Equus caballus Protein argonaute-2 (AGO2)

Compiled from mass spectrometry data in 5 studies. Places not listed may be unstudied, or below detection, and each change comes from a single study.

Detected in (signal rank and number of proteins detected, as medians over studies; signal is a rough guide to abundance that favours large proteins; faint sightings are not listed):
* myofibroblasts; rank 1100 of 3200 (1 study)
* articular cartilage; rank 1200 of 3000 (1 study)
* right ventricle; rank 1700 of 4600 (1 study)
* left ventricle; rank 1500 of 3600 (2 studies, 1400 to 1600)
* left atrium; rank 1600 of 3800 (2 studies, 1600 to 1700)
* right atrium; rank 1600 of 3900 (2 studies, 1600 to 1700)
* deep digital flexor tendon; rank 2100 of 3900 (1 study)
* common digital extensor tendon; rank 2200 of 3800 (1 study)
* superficial digital flexor tendon; rank 2500 of 4600 (1 study)